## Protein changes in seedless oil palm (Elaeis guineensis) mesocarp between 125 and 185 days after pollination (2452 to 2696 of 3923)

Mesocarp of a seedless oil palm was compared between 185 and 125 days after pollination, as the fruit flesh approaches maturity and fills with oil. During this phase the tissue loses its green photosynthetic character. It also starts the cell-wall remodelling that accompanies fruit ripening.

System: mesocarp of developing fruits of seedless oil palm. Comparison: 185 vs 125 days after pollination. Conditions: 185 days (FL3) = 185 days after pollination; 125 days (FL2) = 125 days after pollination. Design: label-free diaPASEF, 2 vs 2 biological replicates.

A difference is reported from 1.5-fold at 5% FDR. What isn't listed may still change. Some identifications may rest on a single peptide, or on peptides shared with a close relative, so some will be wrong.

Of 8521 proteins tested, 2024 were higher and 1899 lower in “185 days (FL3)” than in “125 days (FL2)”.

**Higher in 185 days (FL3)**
ncbi_105045473 (XP_010922073.1 dual specificity protein phosphatase 12); 2.1×, 2/2 agree
ncbi_105045148 (XP_010921618.1 probable acyl-CoA dehydrogenase IBR3); 2.1×, 2/2 agree
ncbi_105057585 (XP_010938536.1 villin-2 isoform X1); 2.1×, 2/2 agree
ncbi_105061264 (XP_010943568.1 outer envelope pore protein 16-3, chloroplastic/mitochondrial); 2.1×, 2/2 agree
ncbi_105047390 (XP_010924612.2 phosphoenolpyruvate carboxylase 2); 2.1×, 2/2 agree
ncbi_105060084 (XP_010941978.1 riboflavin biosynthesis protein PYRD, chloroplastic isoform X1); 2.1×, 2/2 agree
ncbi_105039136 (XP_010913455.1 uncharacterized protein LOC105039136); 2.1×, 2/2 agree
ncbi_105050739 (XP_010929169.1 heat shock 70 kDa protein); 2.1×, 2/2 agree
ncbi_105042170 (XP_010917587.1 PRA1 family protein F2); 2.1×, 2/2 agree
ncbi_105058615 (XP_010939896.1 adipocyte plasma membrane-associated protein); 2.1×, 2/2 agree
ncbi_105057561 (XP_029124034.1 nuclear cap-binding protein subunit 1-like isoform X1); 2.1×, 2/2 agree
ncbi_105055246 (XP_010935317.1 alpha-1,3-mannosyl-glycoprotein 2-beta-N-acetylglucosaminyltransferase isoform X1); 2.1×, 2/2 agree
ncbi_105047735 (XP_010925094.1 coatomer subunit beta'-1); 2.1×, 2/2 agree
ncbi_105033870 (XP_010907133.1 probable aspartyl aminopeptidase isoform X1); 2.1×, 2/2 agree
ncbi_105061571 (XP_010943967.1 ADP,ATP carrier protein 1, mitochondrial); 2.1×, 2/2 agree
ncbi_105053256 (XP_010932656.1 phosphoserine aminotransferase 2, chloroplastic); 2.1×, 2/2 agree
ncbi_105051679 (XP_010930518.1 uncharacterized protein LOC105051679 isoform X1); 2.1×, 2/2 agree
ncbi_105038114 (XP_010912108.1 transcription factor 25); 2.1×, 2/2 agree
ncbi_105055180 (XP_010935231.1 protein starmaker isoform X1); 2.1×, 2/2 agree
ncbi_105048129 (XP_010925637.2 SCAR-like protein 2); 2.1×, 2/2 agree
ncbi_105044131 (XP_010920228.1 60S ribosomal protein L8-1); 2.1×, 2/2 agree
ncbi_105035493 (XP_010909363.1 glutamine synthetase nodule isozyme); 2.1×, 2/2 agree
ncbi_105044587 (XP_010921576.1 coatomer subunit beta'-1 isoform X1); 2.1×, 2/2 agree
ncbi_105044437 (XP_010920630.1 inner membrane protein PPF-1, chloroplastic); 2.1×, 2/2 agree
ncbi_105043919 (XP_010919949.1 inosine-5'-monophosphate dehydrogenase); 2.1×, 2/2 agree
ncbi_105043132 (XP_010918852.1 xyloglucan galactosyltransferase KATAMARI1 homolog); 2.1×, 2/2 agree
ncbi_105040837 (XP_010915852.1 peroxisomal fatty acid beta-oxidation multifunctional protein); 2.1×, 2/2 agree
ncbi_105055428 (XP_010935535.1 peroxidase 10); 2×, 2/2 agree
ncbi_105043595 (XP_010919478.1 beta-fructofuranosidase 1); 2×, 2/2 agree
ncbi_105047998 (XP_010925475.1 uncharacterized protein LOC105047998); 2×, 2/2 agree
ncbi_105046547 (XP_010923462.1 ylmG homolog protein 1-2, chloroplastic); 2×, 2/2 agree
ncbi_105034872 (XP_010908492.1 uncharacterized protein LOC105034872 isoform X1); 2×, 2/2 agree
ncbi_105058932 (XP_010940318.1 vacuolar protein sorting-associated protein 41 homolog); 2×, 2/2 agree
ncbi_105057620 (XP_010938575.1 reactive oxygen species modulator 1); 2×, 2/2 agree
ncbi_105052636 (XP_010931811.1 tryptophan synthase beta chain 1); 2×, 2/2 agree
ncbi_105034921 (XP_010908557.3 serine hydroxymethyltransferase 4); 2×, 2/2 agree
ncbi_105037013 (XP_010911019.1 acyl transferase 5); 2×, 2/2 agree
ncbi_105057651 (XP_010938624.1 protein DELETION OF SUV3 SUPPRESSOR 1(I)); 2×, 2/2 agree
ncbi_105056427 (XP_010936921.1 glycine-rich domain-containing protein 1); 2×, 2/2 agree
ncbi_105033970 (XP_010907269.1 phospholipase D alpha 1); 2×, 2/2 agree
ncbi_105048364 (XP_010925966.1 RNA-binding KH domain-containing protein RCF3 isoform X1); 2×, 2/2 agree
ncbi_105055108 (XP_010935127.1 uncharacterized protein LOC105055108); 2×, 2/2 agree
ncbi_105057591 (XP_010938542.1 thioredoxin reductase NTRC); 2×, 2/2 agree
ncbi_105048300 (XP_010925875.1 peroxisomal fatty acid beta-oxidation multifunctional protein); 2×, 2/2 agree
ncbi_105057228 (XP_010938050.1 uncharacterized protein LOC105057228); 2×, 2/2 agree
ncbi_105050512 (XP_010928866.1 ADP,ATP carrier protein 1, mitochondrial); 2×, 2/2 agree
ncbi_105044027 (XP_010920102.1 heavy metal-associated isoprenylated plant protein 27); 2×, 2/2 agree
ncbi_105036744 (XP_010910782.1 protein BPS1, chloroplastic-like); 2×, 2/2 agree
ncbi_105057346 (XP_010938253.1 ATP-dependent Clp protease proteolytic subunit 5, chloroplastic); 2×, 2/2 agree
ncbi_105059626 (XP_010941299.1 protein NUCLEAR FUSION DEFECTIVE 4); 2×, 2/2 agree
ncbi_105053604 (XP_010933142.1 purple acid phosphatase isoform X1); 2×, 2/2 agree
ncbi_105059133 (XP_010940652.1 probable voltage-gated potassium channel subunit beta); 2×, 2/2 agree
ncbi_105044652 (NP_001306838.1 tetraspanin-3); 2×, 2/2 agree
ncbi_105052710 (XP_010931932.1 glutathione synthetase, chloroplastic); 2×, 2/2 agree
ncbi_105031971 (XP_010904579.1 electron transfer flavoprotein subunit beta, mitochondrial isoform X1); 2×, 2/2 agree
ncbi_105044927 (XP_010921332.1 probable complex I intermediate-associated protein 30 isoform X1); 2×, 2/2 agree
ncbi_105036110 (XP_010910152.2 LOW QUALITY PROTEIN: vesicle-associated membrane protein 721); 2×, 2/2 agree
ncbi_105053984 (XP_010933645.1 coatomer subunit alpha-1); 2×, 2/2 agree
ncbi_105044707 (XP_010920995.1 importin subunit beta-1); 2×, 2/2 agree
ncbi_105038519 (XP_010912651.1 prohibitin-1, mitochondrial); 2×, 2/2 agree
ncbi_105043622 (XP_010919535.1 callose synthase 12); 2×, 2/2 agree
ncbi_105059480 (XP_010941081.1 monodehydroascorbate reductase 5, chlorplastic isoform X1); 2×, 2/2 agree
ncbi_105033217 (XP_010906223.1 alpha-1,6-mannosyl-glycoprotein 2-beta-N-acetylglucosaminyltransferase); 2×, 2/2 agree
ncbi_105034573 (XP_010908089.1 KH domain-containing protein At1g09660/At1g09670); 2×, 2/2 agree
ncbi_105039219 (XP_010913597.1 enolase 1, chloroplastic); 2×, 2/2 agree
ncbi_105054627 (XP_010934492.1 molybdate-anion transporter); 2×, 2/2 agree
ncbi_105052482 (XP_019708601.2 peptide chain release factor APG3, chloroplastic isoform X1); 2×, 2/2 agree
ncbi_105059559 (XP_010941189.1 ras-related protein RABH1b isoform X1); 2×, 2/2 agree
ncbi_105032912 (XP_010905797.1 protein LIGHT-DEPENDENT SHORT HYPOCOTYLS 4); 2×, 2/2 agree
ncbi_105040178 (XP_010914891.1 ABC transporter C family member 3); 2×, 2/2 agree
ncbi_105042021 (XP_010917426.1 probable ethanolamine kinase isoform X1); 2×, 2/2 agree
ncbi_105054409 (XP_019709324.1 60S ribosomal protein L8); 2×, 2/2 agree
ncbi_105040386 (XP_010915190.1 hexokinase-2); 2×, 2/2 agree
ncbi_105045928 (XP_010922672.1 protein LURP-one-related 15); 2×, 2/2 agree
ncbi_105032474 (XP_010905232.2 tRNA pseudouridine synthase A); 2×, 2/2 agree
ncbi_105043676 (XP_010919627.1 60S ribosomal protein L15); 2×, 2/2 agree
ncbi_105057905 (XP_010938926.1 NADH--cytochrome b5 reductase 1); 2×, 2/2 agree
ncbi_105050561 (XP_010928945.1 zinc finger CCCH domain-containing protein 36); 2×, 2/2 agree
ncbi_105055782 (XP_010936072.1 protein ILITYHIA); 2×, 2/2 agree
ncbi_105041666 (XP_010916984.1 pentatricopeptide repeat-containing protein At1g15510, chloroplastic isoform X1); 2×, 2/2 agree
ncbi_105043471 (XP_010919331.1 uncharacterized protein LOC105043471); 2×, 2/2 agree
ncbi_105050357 (XP_010928632.1 ADP-ribosylation factor 1); 2×, 2/2 agree
ncbi_105060894 (XP_010943053.1 non-specific lipid-transfer protein-like 1); 2×, 2/2 agree
ncbi_105043668 (XP_010919611.1 coatomer subunit alpha-1); 2×, 2/2 agree
ncbi_105033628 (XP_010906804.1 transportin MOS14 isoform X1); 2×, 2/2 agree
ncbi_105058812 (XP_010940167.1 anthranilate phosphoribosyltransferase, chloroplastic isoform X1); 2×, 2/2 agree
ncbi_105032236 (XP_010904922.2 cyclic nucleotide-gated ion channel 4); 2×, 2/2 agree
ncbi_105036275 (XP_010910340.1 uncharacterized protein LOC105036275); 2×, 2/2 agree
ncbi_105047915 (XP_010925351.1 protein SLOW GREEN 1, chloroplastic); 2×, 2/2 agree
ncbi_105035375 (XP_010909225.1 5-methyltetrahydropteroyltriglutamate--homocysteine methyltransferase 1); 2×, 2/2 agree
ncbi_12079425 (YP_006073142.1 50S ribosomal protein L16); 2×, 2/2 agree
ncbi_105061379 (XP_010943704.2 LOW QUALITY PROTEIN: sialyltransferase-like protein 1); 2×, 2/2 agree
ncbi_105051555 (XP_010930358.1 glutathione S-transferase zeta class); 2×, 2/2 agree
ncbi_105059042 (XP_010940485.1 dihydroxy-acid dehydratase, chloroplastic); 2×, 2/2 agree
ncbi_105035210 (XP_010908972.1 importin-5 isoform X1); 2×, 2/2 agree
ncbi_105058081 (XP_010939168.1 protein root UVB sensitive 3 isoform X1); 2×, 2/2 agree
ncbi_105053680 (XP_010933237.1 PHD finger protein ING1); 2×, 2/2 agree
ncbi_105050645 (XP_010929043.2 SEC14 cytosolic factor); 2×, 2/2 agree
ncbi_105047902 (XP_010925331.1 two-on-two hemoglobin-3); 2×, 2/2 agree
ncbi_105057085 (XP_010937842.2 dnaJ protein P58IPK homolog B); 2×, 2/2 agree
ncbi_105047732 (XP_010925091.1 aldehyde dehydrogenase family 2 member C4); 2×, 2/2 agree
ncbi_105040943 (XP_010916006.1 D-amino-acid transaminase, chloroplastic isoform X1); 2×, 2/2 agree
ncbi_105045246 (XP_010921760.1 potassium transporter 7 isoform X1); 2×, 2/2 agree
ncbi_105049253 (XP_010927142.1 uncharacterized protein LOC105049253 isoform X1); 2×, 2/2 agree
ncbi_105032905 (XP_010905796.1 long chain acyl-CoA synthetase 6, peroxisomal); 2×, 2/2 agree
ncbi_105034554 (XP_029117499.1 ubiquitin-fold modifier-conjugating enzyme 1 isoform X1); 2×, 2/2 agree
ncbi_105055128 (XP_010935159.1 probable 26S proteasome non-ATPase regulatory subunit 3); 2×, 2/2 agree
ncbi_105044448 (XP_010920652.1 serine carboxypeptidase-like); 2×, 2/2 agree
ncbi_105047820 (XP_010925209.1 phospholipase D alpha 1); 2×, 2/2 agree
ncbi_105056983 (XP_010937696.1 ras-related protein RABE1c isoform X1); 2×, 2/2 agree
ncbi_105054236 (XP_010934016.1 protein TRANSPARENT TESTA GLABRA 1); 2×, 2/2 agree
ncbi_105056694 (XP_010937294.1 protein FAR1-RELATED SEQUENCE 5 isoform X1); 2×, 2/2 agree
ncbi_105061326 (XP_010943636.1 uncharacterized protein LOC105061326); 2×, 2/2 agree
ncbi_105050839 (XP_010929321.1 coatomer subunit beta-1); 2×, 2/2 agree
ncbi_105038079 (XP_010912100.1 uncharacterized protein LOC105038079); 2×, 2/2 agree
ncbi_105051948 (XP_010930904.1 sec1 family domain-containing protein MIP3 isoform X1); 2×, 2/2 agree
ncbi_105055983 (XP_010936333.1 UDP-glucose 6-dehydrogenase 4); 2×, 2/2 agree
ncbi_105035216 (XP_010908979.1 F-box protein SKIP22); 2×, 2/2 agree
ncbi_105034980 (XP_010908653.2 crocetin glucosyltransferase 2); 2×, 2/2 agree
ncbi_105058482 (XP_010939771.1 LOW QUALITY PROTEIN: cytidine deaminase 1-like); 2×, 2/2 agree
ncbi_105039870 (XP_010914484.1 60S ribosomal protein L18-3); 2×, 2/2 agree
ncbi_105052741 (XP_010931979.1 succinate dehydrogenase subunit 4, mitochondrial); 2×, 2/2 agree
ncbi_105047433 (XP_010924651.1 dolichyl-diphosphooligosaccharide--protein glycosyltransferase subunit STT3A); 2×, 2/2 agree

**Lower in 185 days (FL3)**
ncbi_105047087 (XP_010924184.1 uncharacterized protein LOC105047087 isoform X1); 2×, 2/2 agree
ncbi_105039065 (XP_010913351.1 triphosphate tunnel metalloenzyme 3); 2×, 2/2 agree
ncbi_105034165 (XP_010907515.1 L-ascorbate peroxidase, cytosolic); 2×, 2/2 agree
ncbi_105050147 (XP_010928349.1 polyadenylate-binding protein 2 isoform X1); 2×, 2/2 agree
ncbi_105052222 (XP_010931262.1 mitochondrial import inner membrane translocase subunit Tim9); 2×, 2/2 agree
ncbi_105045437 (XP_010922016.1 protein RRC1); 2×, 2/2 agree
ncbi_105048974 (XP_010926795.1 uncharacterized protein LOC105048974); 2×, 2/2 agree
ncbi_105053618 (XP_010933166.1 putative ripening-related protein 2); 2×, 2/2 agree
ncbi_105051431 (XP_010930184.1 biotin synthase, mitochondrial); 2×, 2/2 agree
ncbi_105040430 (XP_010915246.1 translation machinery-associated protein 22); 2×, 2/2 agree
ncbi_105055445 (XP_010935932.1 protein MLN51 homolog isoform X1); 2×, 2/2 agree
ncbi_105047393 (XP_029121635.1 sm-like protein LSM8 isoform X1); 2×, 2/2 agree
ncbi_105059515 (XP_010941139.1 protein arginine N-methyltransferase 7 isoform X1); 2×, 2/2 agree
ncbi_105052321 (XP_010931395.1 V-type proton ATPase subunit E isoform X1); 2×, 2/2 agree
ncbi_105057487; 2×, 2/2 agree
ncbi_105053632 (XP_010933183.1 probable aquaporin TIP1-1); 2×, 2/2 agree
ncbi_105059431 (XP_010941025.1 bax inhibitor 1); 2×, 2/2 agree
ncbi_105048432 (XP_010926037.1 cleavage stimulating factor 64); 2×, 2/2 agree
ncbi_105042301 (XP_010917747.1 protein OBERON 1); 2×, 2/2 agree
ncbi_105052522 (XP_010931656.1 NADH dehydrogenase [ubiquinone] iron-sulfur protein 5-B isoform X1); 2×, 2/2 agree
ncbi_105052555 (XP_010931696.1 probable polygalacturonase); 2×, 2/2 agree
ncbi_105055979 (XP_010936328.1 biotin carboxyl carrier protein of acetyl-CoA carboxylase, chloroplastic); 2×, 2/2 agree
ncbi_105057967 (XP_010939012.1 serine carboxypeptidase-like 17 isoform X1); 1.9×, 2/2 agree
ncbi_105037792; 1.9×, 2/2 agree
ncbi_105056777 (XP_010937382.1 40S ribosomal protein S6); 1.9×, 2/2 agree
ncbi_105059036 (XP_010940473.2 uncharacterized protein LOC105059036); 1.9×, 2/2 agree
ncbi_105045636 (XP_010922289.1 peptidyl-prolyl cis-trans isomerase FKBP20-1); 1.9×, 2/2 agree
ncbi_105036757 (XP_010910793.2 uncharacterized protein LOC105036757); 1.9×, 2/2 agree
ncbi_105042493 (XP_010918030.1 uncharacterized protein LOC105042493 isoform X1); 1.9×, 2/2 agree
ncbi_105056140 (XP_010936526.1 LOW QUALITY PROTEIN: MFP1 attachment factor 1-like); 1.9×, 2/2 agree
ncbi_105033238 (XP_010906249.1 TIP41-like protein isoform X1); 1.9×, 2/2 agree
ncbi_105059842 (XP_010941603.1 probable LRR receptor-like serine/threonine-protein kinase At1g56130 isoform X1); 1.9×, 2/2 agree
ncbi_105045994 (XP_010922760.1 LOW QUALITY PROTEIN: ATP-dependent RNA helicase DBP2-like); 1.9×, 2/2 agree
ncbi_105037838 (XP_010911756.2 14-3-3-like protein 16R); 1.9×, 2/2 agree
ncbi_105058974 (XP_010940372.1 thioredoxin X, chloroplastic); 1.9×, 2/2 agree
ncbi_105050749 (XP_010929184.1 probable steroid-binding protein 3); 1.9×, 2/2 agree
ncbi_105033566 (XP_010906727.1 14 kDa proline-rich protein DC2.15); 1.9×, 2/2 agree
ncbi_105060358 (XP_010942328.1 calnexin homolog); 1.9×, 2/2 agree
ncbi_105054779 (XP_010934671.1 putative transferase At4g12130, mitochondrial); 1.9×, 2/2 agree
ncbi_105040850 (XP_010915872.1 bark storage protein A); 1.9×, 2/2 agree
ncbi_105059266 (XP_010940803.1 acyl-CoA-binding protein); 1.9×, 2/2 agree
ncbi_105052647 (XP_010931832.1 peroxidase 3); 1.9×, 2/2 agree
ncbi_105056200 (XP_010936615.1 uncharacterized protein LOC105056200); 1.9×, 2/2 agree
ncbi_105056340 (XP_010936807.1 mitogen-activated protein kinase 9 isoform X1); 1.9×, 2/2 agree
ncbi_105053832 (XP_010933439.1 NADH dehydrogenase [ubiquinone] 1 beta subcomplex subunit 10-B); 1.9×, 2/2 agree
ncbi_105046968 (XP_029120955.1 frataxin, mitochondrial isoform X1); 1.9×, 2/2 agree
ncbi_105041712 (XP_010917015.1 peptidyl-prolyl cis-trans isomerase CYP23 isoform X1); 1.9×, 2/2 agree
ncbi_105047770 (XP_010925144.1 LOW QUALITY PROTEIN: potassium channel AKT1-like); 1.9×, 2/2 agree
ncbi_105055048 (XP_010935048.1 transcription initiation factor IIB); 1.9×, 2/2 agree
ncbi_105033726 (XP_010906932.1 signal recognition particle 9 kDa protein); 1.9×, 2/2 agree
ncbi_105060693 (XP_010942799.1 eukaryotic translation initiation factor 3 subunit A); 1.9×, 2/2 agree
ncbi_105032726 (XP_010905557.1 vesicle-associated protein 4-1); 1.9×, 2/2 agree
ncbi_105036569 (XP_010910627.2 CBBY-like protein); 1.9×, 2/2 agree
ncbi_105057138 (XP_010937921.1 ubiquitin-activating enzyme E1 1 isoform X1); 1.9×, 2/2 agree
ncbi_105036729 (XP_010910769.1 yrdC domain-containing protein, mitochondrial); 1.9×, 2/2 agree
ncbi_105035691 (XP_010909644.1 germin-like protein 5-1); 1.9×, 2/2 agree
ncbi_105045962 (XP_010922726.1 DNA damage-repair/toleration protein DRT102); 1.9×, 2/2 agree
ncbi_105042470 (XP_010917999.1 cyclin-H1-1 isoform X1); 1.9×, 2/2 agree
ncbi_105053810 (XP_010933404.1 6-phosphogluconate dehydrogenase, decarboxylating 1); 1.9×, 2/2 agree
ncbi_105059934 (XP_010941757.1 nodulin homeobox isoform X1); 1.9×, 2/2 agree
ncbi_105059173 (XP_010940703.1 carboxyl-terminal-processing peptidase 2, chloroplastic isoform X1); 1.9×, 2/2 agree
ncbi_105055081 (XP_010935095.1 cytochrome P450 94A1); 1.9×, 2/2 agree
ncbi_105033079 (XP_010906035.1 40S ribosomal protein S15); 1.9×, 2/2 agree
ncbi_105048494 (XP_010926113.1 probable inactive receptor kinase At1g48480); 1.9×, 2/2 agree
ncbi_105051760 (XP_010930654.1 SAL1 phosphatase); 1.9×, 2/2 agree
ncbi_105049122 (XP_010926983.1 aspartyl protease AED3-like); 1.9×, 2/2 agree
ncbi_105058106 (XP_029124209.1 probable 6-phosphogluconolactonase 2 isoform X1); 1.9×, 2/2 agree
ncbi_105044393 (XP_010920574.1 protein IWS1 homolog 1 isoform X1); 1.9×, 2/2 agree
ncbi_105042870 (XP_010918518.1 membrane steroid-binding protein 1); 1.9×, 2/2 agree
ncbi_105057693 (XP_019710464.1 RNA-binding protein BRN1); 1.9×, 2/2 agree
ncbi_105035135 (XP_010908867.1 protein SCO1 homolog 1, mitochondrial); 1.9×, 2/2 agree
ncbi_105046120 (XP_010922929.1 ELMO domain-containing protein A isoform X1); 1.9×, 2/2 agree
ncbi_105034280 (XP_010907667.1 40S ribosomal protein S19); 1.9×, 2/2 agree
ncbi_105046353 (XP_010923220.1 NADPH-dependent aldo-keto reductase, chloroplastic); 1.9×, 2/2 agree
ncbi_105061128 (XP_010943392.1 upstream activation factor subunit spp27); 1.9×, 2/2 agree
ncbi_105040237 (XP_010914972.1 profilin-2); 1.9×, 2/2 agree
ncbi_105056147 (XP_010936539.1 alpha-L-fucosidase 2 isoform X1); 1.9×, 2/2 agree
ncbi_105052949 (XP_010932235.1 lysosomal Pro-X carboxypeptidase isoform X1); 1.9×, 2/2 agree
ncbi_105050649 (XP_010929050.1 protein NOI4); 1.9×, 2/2 agree
ncbi_105038505 (XP_010912630.1 alcohol dehydrogenase 1); 1.9×, 2/2 agree
ncbi_105048448 (XP_010926052.1 tetraketide alpha-pyrone reductase 2); 1.9×, 2/2 agree
ncbi_105042849 (XP_010918491.1 pre-mRNA-splicing factor CWC22 homolog); 1.9×, 2/2 agree
ncbi_105046730 (XP_029120861.1 protein ETHYLENE-INSENSITIVE 2 isoform X1); 1.9×, 2/2 agree
ncbi_105050236 (XP_010928479.1 uncharacterized protein LOC105050236); 1.9×, 2/2 agree
ncbi_105060712 (XP_010942826.1 glucan endo-1,3-beta-glucosidase 7); 1.9×, 2/2 agree
ncbi_105033129 (XP_010906103.1 pentatricopeptide repeat-containing protein At4g36680, mitochondrial); 1.9×, 2/2 agree
ncbi_105050674 (XP_010929089.2 protein FLX-like 2); 1.9×, 2/2 agree
ncbi_105041851 (XP_010917203.1 UMP-CMP kinase 3); 1.9×, 2/2 agree
ncbi_105042309 (XP_010917762.1 tRNA (guanine-N(7)-)-methyltransferase non-catalytic subunit wdr4 isoform X1); 1.9×, 2/2 agree
ncbi_105059547; 1.9×, 2/2 agree
ncbi_105040460 (XP_029119020.1 cysteine synthase isoform X1); 1.9×, 2/2 agree
ncbi_105051827 (XP_010930752.1 short-chain dehydrogenase TIC 32, chloroplastic isoform X1); 1.9×, 2/2 agree
ncbi_105043583 (XP_010919459.1 elongation factor G-2, chloroplastic); 1.9×, 2/2 agree
ncbi_105035702 (XP_010909657.1 glycine-rich RNA-binding protein 4, mitochondrial isoform X1); 1.9×, 2/2 agree
ncbi_105052915 (XP_010932205.1 oryzain alpha chain); 1.9×, 2/2 agree
ncbi_105050242 (XP_019707728.1 zinc finger A20 and AN1 domain-containing stress-associated protein 1); 1.9×, 2/2 agree
ncbi_105053528 (XP_010933041.1 jacalin-related lectin 19); 1.9×, 2/2 agree
ncbi_105053031 (XP_010932333.1 probable pectinesterase/pectinesterase inhibitor 12); 1.9×, 2/2 agree
ncbi_105045810 (XP_010922514.1 V-type proton ATPase subunit a1); 1.9×, 2/2 agree
ncbi_105060929 (XP_010943121.2 aminoacylase-1 isoform X1); 1.9×, 2/2 agree
ncbi_105050126 (XP_019708128.1 formamidopyrimidine-DNA glycosylase isoform X3); 1.9×, 2/2 agree
ncbi_105042723 (XP_010918323.1 aldose 1-epimerase); 1.9×, 2/2 agree
ncbi_105033221 (XP_010906229.1 probable tocopherol O-methyltransferase, chloroplastic isoform X1); 1.9×, 2/2 agree
ncbi_105032394 (XP_010905139.1 adenosylhomocysteinase); 1.9×, 2/2 agree
ncbi_114912677 (XP_029116207.1 uncharacterized protein LOC114912677); 1.9×, 2/2 agree
ncbi_105053914 (XP_019709050.1 polyadenylate-binding protein 2 isoform X1); 1.9×, 2/2 agree
ncbi_105038012 (XP_010911978.1 sm-like protein LSM3B isoform X1); 1.9×, 2/2 agree
ncbi_105045204 (XP_010921684.1 translationally-controlled tumor protein homolog); 1.9×, 2/2 agree
ncbi_105043957 (NP_001290538.1 glycerol-3-phosphate acyltransferase, chloroplastic); 1.9×, 2/2 agree
ncbi_105054078 (XP_019709302.1 heat shock 70 kDa protein, mitochondrial); 1.9×, 2/2 agree
ncbi_105060764 (XP_010942907.1 vacuolar protein sorting-associated protein 32 homolog 2); 1.9×, 2/2 agree
ncbi_105049241 (XP_010927121.1 guanine nucleotide-binding protein subunit gamma 2); 1.9×, 2/2 agree
ncbi_105059885 (XP_010941681.1 thioredoxin O, mitochondrial); 1.9×, 2/2 agree
ncbi_105050909 (XP_010929443.1 probable pyridoxal 5'-phosphate synthase subunit PDX2); 1.9×, 2/2 agree
ncbi_105061246 (XP_010943535.1 UBP1-associated protein 2C); 1.9×, 2/2 agree
ncbi_105051749 (XP_010930643.1 phosphatidylserine decarboxylase proenzyme 2); 1.9×, 2/2 agree
ncbi_105047964 (XP_010925425.1 nucleosome assembly protein 1); 1.9×, 2/2 agree
ncbi_105057698 (XP_010938694.1 superoxide dismutase); 1.9×, 2/2 agree
ncbi_105033617 (XP_019702264.1 glycolipid transfer protein 1-like); 1.9×, 2/2 agree
ncbi_105057683 (XP_010938671.1 uncharacterized protein LOC105057683); 1.9×, 2/2 agree
ncbi_105051393 (XP_010930130.1 adenylate kinase 4); 1.9×, 2/2 agree
ncbi_105046908 (XP_010923961.1 60S ribosomal protein L44); 1.9×, 2/2 agree